RIMBP2 (RIMS-binding protein 2) in Homo sapiens

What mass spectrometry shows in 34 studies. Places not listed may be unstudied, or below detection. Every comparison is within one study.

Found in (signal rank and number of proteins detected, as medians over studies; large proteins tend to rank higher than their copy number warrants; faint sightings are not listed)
temporal lobe | #760 of 3800 (1 study)
occipital cortex | #830 of 3800 (1 study)
parietal cortex | #860 of 3700 (1 study)
brain | #1200 of 4300 (2 studies, 590 to 1800)
prefrontal cortex | #1800 of 8500 (1 study)
CA1 region of hippocampus | #1500 of 5300 (1 study)
entorhinal cortex | #1600 of 4800 (1 study)
temporal cortex | #1900 of 4800 (2 studies, 1700 to 2100)
premotor cortex | #1700 of 3700 (1 study)
perirhinal cortex | #2000 of 4900 (1 study)
frontal cortex | #1800 of 3700 (3 studies, 1100 to 2100)
cerebral cortex | #2300 of 5600 (3 studies, 46 to 3700)
hippocampus | #2200 of 4200 (3 studies, 1400 to 2300)
motor cortex | #2000 of 3000 (1 study)
white matter | #3200 of 6900 (1 study)
iPSC-derived neurons | #3600 of 7500 (2 studies, 3200 to 4000)
KCNR cells | #4600 of 8700 (1 study)
HMy2.C1R cells | #4500 of 7700 (1 study)
pancreatic islets | #4400 of 6900 (1 study)
BE(2)-C cells | #4600 of 7400 (1 study)
pancreatic neuroendocrine neoplasm | #4500 of 7000 (1 study)
SH-SY5Y cells | #5300 of 9400 (5 studies, 3900 to 5900)
iPSC-derived dopaminergic neurons | #5400 of 8800 (1 study)
MAST109 cells | #5500 of 8700 (1 study)

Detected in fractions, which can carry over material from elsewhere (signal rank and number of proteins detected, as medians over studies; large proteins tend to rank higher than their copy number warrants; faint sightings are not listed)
angular gyrus, sarkosyl-insoluble fraction | #1100 of 7500 (1 study)

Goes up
10-week cortical organoids differentiated from human induced pluripotent stem cells vs human induced pluripotent stem cells (UCLiOO017-A-1 line) | cortical organoids (IDMA medium) vs undifferentiated iPSCs | quantified only in IDMA organoid (n=3)
10-week cortical organoids differentiated from human induced pluripotent stem cells vs human induced pluripotent stem cells (UCLiOO017-A-1 line) | cortical organoids (BrainPhys medium) vs undifferentiated iPSCs | quantified only in BrainPhys organoid (n=3)
human neural stem cells differentiated in culture for 14 days vs human neural stem cells in culture | 14 days of differentiation (PBS) vs undifferentiated | quantified only in PBS (n=3)
human SH-SY5Y neuroblastoma cells | differentiated vs undifferentiated, wild type | quantified only in Diff WT (n=3)
human SH-SY5Y neuroblastoma cells | retinoic acid in 10% FBS for 6 days vs undifferentiated | 1.7× (n=3)
human SH-SY5Y neuroblastoma cells | retinoic acid then retinoic acid plus TPA in 10% FBS for 6 days vs undifferentiated | 2.4× (n=3)
human SH-SY5Y neuroblastoma cells | retinoic acid then retinoic acid plus TPA in 3% FBS for 6 days vs undifferentiated | 2.4× (n=3)
human SW620 colorectal adenocarcinoma cells vs human SW480 colorectal adenocarcinoma cells | SW620 vs SW480 cells | 1.4× (n=3)

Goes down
human iPSC-derived (KOLF2.1J) neurons differentiated for 21 days | HSV-1 (MOI 1, 5 days) vs mock infection | 1.9× (n=3)

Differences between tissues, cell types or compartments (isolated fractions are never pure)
cortical brain tissue of healthy adult humans | isolated cerebral vessels vs bulk cortical tissue | 18× lower (n=4)